**Drosophila melanogaster RpS6, Small ribosomal subunit protein eS6**

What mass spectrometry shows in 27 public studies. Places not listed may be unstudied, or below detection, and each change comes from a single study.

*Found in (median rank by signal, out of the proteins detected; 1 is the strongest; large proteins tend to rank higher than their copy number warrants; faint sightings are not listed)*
- testis [rank 59 of 5700 (1 study)]
- larva [rank 98 of 5100 (2 studies, 45 to 150)]
- male accessory gland [rank 74 of 1500 (1 study)]
- prepupa [rank 220 of 6900 (1 study)]
- whole body [rank 200 of 3100 (3 studies, 36 to 260)]
- S2 cells [rank 160 of 1400 (1 study)]
- S2R+ cells [rank 300 of 4200 (1 study)]
- head [rank 320 of 4600 (4 studies, 200 to 530)]
- embryo [rank 190 of 1600 (1 study)]
- S2 cells (Drosophila melanogaster with Cricket paralysis virus) [rank 190 of 1400 (1 study)]
- female reproductive tract [rank 210 of 1700 (1 study)]
- flight muscle [rank 270 of 2200 (1 study)]
- midgut [rank 290 of 1400 (3 studies, 220 to 310)]
- trachea [rank 230 of 700 (1 study)]
- preblastoderm embryo extract [rank 540 of 2500 (1 study)]

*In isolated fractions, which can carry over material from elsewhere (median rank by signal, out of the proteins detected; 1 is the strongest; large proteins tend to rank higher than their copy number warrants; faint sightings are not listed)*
- embryo, nuclear matrix [rank 9 of 1300 (1 study)]
- embryo, nucleus [rank 52 of 3600 (1 study)]
- L2-4 cells, final pellet [rank 59 of 3300 (1 study)]
- L2-4 cells, soluble nuclear extract [rank 69 of 3800 (1 study)]
- S2 cells, lipid droplets [rank 73 of 4100 (1 study)]
- L2-4 cells, membranes [rank 82 of 3900 (1 study)]
- L2-4 cells, cytoplasm [rank 80 of 3300 (1 study)]
- L2-4 cells, chromatin [rank 120 of 3400 (1 study)]
- Kc167 cells, nucleus [rank 230 of 3600 (1 study)]
- ovarian somatic cells, chromatin [rank 160 of 690 (1 study)]
- brain, mitochondria [rank 380 of 2000 (1 study)]

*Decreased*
- heads of adult Drosophila melanogaster; lgl mutant vs wild type, at 18 h: 2× (n=3)

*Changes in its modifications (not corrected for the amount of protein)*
- K23 SUMOylation (diGly remnant on lysine) (P29327): ovaries of adult Drosophila melanogaster, Ni-affinity purified and K-GG enriched; 6xHis-SUMO-TR pull-down vs wild-type control pull-down: quantified only in His-SUMO (n=3)